## Pram1 (PML-RARA-regulated adapter molecule 1), Mus musculus [Q6BCL1]

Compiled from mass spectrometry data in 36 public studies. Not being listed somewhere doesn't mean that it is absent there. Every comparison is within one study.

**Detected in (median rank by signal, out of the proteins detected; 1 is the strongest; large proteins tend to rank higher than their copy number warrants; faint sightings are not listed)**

* bone marrow neutrophils [no. 290 of 4000 (3 studies, 110 to 330)]
* lung neutrophils [no. 550 of 4000 (2 studies, 430 to 670)]
* bone marrow myeloid cells [no. 160 of 300 (1 study)]
* Hoxb8-derived neutrophils [no. 600 of 3900 (1 study)]
* myeloid-derived suppressor cells [no. 190 of 340 (1 study)]
* femur [no. 830 of 6200 (1 study)]
* kidney abscess (Mus musculus with Staphylococcus aureus) [no. 500 of 2100 (1 study)]
* AML cells [no. 820 of 5600 (1 study)]
* lineage-negative bone marrow cells [no. 700 of 4000 (1 study)]
* forearm bone [no. 890 of 6400 (1 study)]
* pelvis [no. 870 of 6100 (1 study)]
* bone marrow inflammatory monocytes [no. 970 of 6700 (1 study)]
* blood myeloid cells [no. 990 of 6000 (1 study)]
* synovial fluid [no. 620 of 2000 (1 study)]
* calvaria [no. 1100 of 4600 (1 study)]
* bone marrow monocytes [no. 1200 of 4100 (1 study)]
* γδT17 cells [no. 1500 of 6100 (1 study)]
* bone marrow [no. 1600 of 4400 (4 studies, 420 to 2300)]
* monocytic MDSCs [no. 1100 of 1900 (1 study)]
* abscess interface (Mus musculus with Staphylococcus aureus) [no. 1300 of 2200 (1 study)]
* Hoxb8-derived macrophages [no. 2500 of 5100 (2 studies, 1600 to 3400)]
* leukemia stem cells [no. 3300 of 6100 (2 studies, 1200 to 5300)]
* blood progenitor cells [no. 4100 of 8300 (1 study)]
* preosteoclasts [no. 3400 of 5600 (1 study)]
* spleen [no. 4100 of 7300 (2 studies, 3500 to 4600)]
* colon epithelial cells [no. 4600 of 7700 (1 study)]
* spinal cord macrophages [no. 5100 of 8400 (1 study)]

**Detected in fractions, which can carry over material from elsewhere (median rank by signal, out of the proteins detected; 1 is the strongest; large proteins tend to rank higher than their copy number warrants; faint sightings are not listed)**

* bone marrow neutrophils, neutrophil extracellular traps [no. 470 of 4600 (1 study)]
* bone marrow neutrophils, neutrophil extracellular traps (Mus musculus with SFTS virus) [no. 860 of 4200 (1 study)]

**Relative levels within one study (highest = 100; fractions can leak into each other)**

* bone marrow 100, spleen 22, lung 15

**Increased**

* CCDC134 knockout vs control sgRen, in Hoxb8-immortalized myeloid progenitors from C57BL/6 mice differentiated into macrophages in culture: 2-fold (n=4)
* CDAHFD vs regular chow, in liver of mice: 2.6-fold (n=6)

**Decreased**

* GATA-2 -77 enhancer mutant vs wild type, in FACS-sorted blood progenitor cells from mice: 2.2-fold (n=3)
* methyl beta-cyclodextrin (24 h) vs vehicle, in membrane fraction of bone marrow cells from INR leukemic mice cultured ex vivo: 1.7-fold (n=3)
* cligosiban vs vehicle gel, both with imiquimod, in back skin of adult mice: 3.7-fold (n=6)
* IL-1β and IL-23 (psoriatic) vs IL-7 alone (homeostatic), in in vitro-expanded IL-17-producing γδ T cells from mouse lymph nodes: 2.3-fold (n=12)

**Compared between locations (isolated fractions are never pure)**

* abscess vs cortex, 4 days post infection, in Mus musculus: quantified only in Abscess 4 dpi (n=3)
* pDC vs cDC2, in Mus musculus: 5.1-fold lower (n=4)